APEH, Acylamino-acid-releasing enzyme, Sus scrofa

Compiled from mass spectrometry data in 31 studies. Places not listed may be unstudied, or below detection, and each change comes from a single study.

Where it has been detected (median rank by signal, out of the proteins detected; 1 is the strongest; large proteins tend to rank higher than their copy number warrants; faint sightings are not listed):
- fermented sausage (Sus scrofa with Lactococcus lactis); rank 250 of 1900 (1 study)
- endometrium; rank 650 of 5100 (1 study)
- lung; rank 840 of 4600 (1 study)
- skeletal muscle; rank 630 of 2600 (2 studies, 140 to 1100)
- lung; rank 940 of 4200 (2 studies, 850 to 1000)
- stomach pylorus; rank 830 of 3000 (1 study)
- pancreatic ductal organoids; rank 1500 of 8300 (1 study)
- left atrium; rank 1200 of 5200 (1 study)
- adenohypophysis; rank 860 of 2600 (1 study)
- liver; rank 1000 of 3700 (2 studies, 1000 to 1100)
- artery; rank 790 of 2100 (1 study)
- right ventricle; rank 1200 of 5000 (1 study)
- right atrium; rank 1300 of 5200 (1 study)
- duodenum; rank 1100 of 3500 (1 study)
- pancreas; rank 1500 of 6500 (2 studies, 1200 to 1800)
- lung upper lobe; rank 1000 of 2900 (1 study)
- ileum; rank 1100 of 3300 (1 study)
- lung lower lobe; rank 1100 of 3200 (1 study)
- longissimus dorsi muscle; rank 1400 of 5100 (1 study)
- sperm; rank 780 of 1500 (2 studies, 390 to 1200)
- small intestine submucosa; rank 730 of 1300 (1 study)
- kidney; rank 1200 of 3300 (1 study)
- cerebral cortex; rank 1400 of 4600 (1 study)
- left ventricle; rank 1500 of 5000 (1 study)
- breast; rank 1000 of 2200 (1 study)
- cecum; rank 1300 of 3500 (1 study)
- peripheral blood mononuclear cells; rank 1200 of 2800 (1 study)
- caudate nucleus; rank 1700 of 5100 (1 study)
- jejunum; rank 1400 of 3500 (1 study)
- airway leukocytes; rank 1200 of 2400 (1 study)
- heart; rank 1200 of 2000 (2 studies, 1100 to 1300)
- sperm; rank 1000 of 1700 (1 study)
- heart left ventricle; rank 1600 of 3500 (1 study)
- anterior pituitary cells; rank 2500 of 6400 (1 study)
- granulosa cells; rank 2000 of 4300 (1 study)
- distal colon; rank 2000 of 3200 (1 study)
- proximal colon; rank 2300 of 3500 (1 study)

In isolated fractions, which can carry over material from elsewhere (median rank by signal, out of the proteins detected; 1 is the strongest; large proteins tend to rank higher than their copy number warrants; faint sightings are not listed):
- seminal plasma, extracellular vesicles; rank 520 of 1800 (1 study)

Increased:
- longissimus dorsi muscle of large-body Lijiang pigs; 6 months vs 0 months old, large-body Lijiang pigs: 1.5× (n=3)

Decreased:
- skeletal muscle (tibialis cranialis) of 3.5-month-old pigs; Duchenne muscular dystrophy model (DMD exon 52 deletion) vs wild type: 1.5× (n=3)